SDC4 – Syndecan-4, Sus scrofa

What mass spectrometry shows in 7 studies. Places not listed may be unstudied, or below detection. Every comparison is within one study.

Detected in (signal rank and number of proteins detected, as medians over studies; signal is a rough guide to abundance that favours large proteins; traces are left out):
* anterior pituitary cells	no. 900 of 6400 (1 study)
* pancreas	no. 1600 of 6900 (1 study)
* IPEC-J2 cells (Sus scrofa with Salmonella enterica)	no. 900 of 2100 (1 study)
* endometrium	no. 1500 of 5100 (1 study)
* glomerulus	no. 820 of 1400 (1 study)
* IPEC-J2 cells	no. 1000 of 2000 (1 study)
* lung	no. 3200 of 6100 (1 study)

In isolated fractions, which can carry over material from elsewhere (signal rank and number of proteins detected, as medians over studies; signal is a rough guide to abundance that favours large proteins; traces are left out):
* seminal plasma, extracellular vesicles	no. 420 of 1700 (1 study)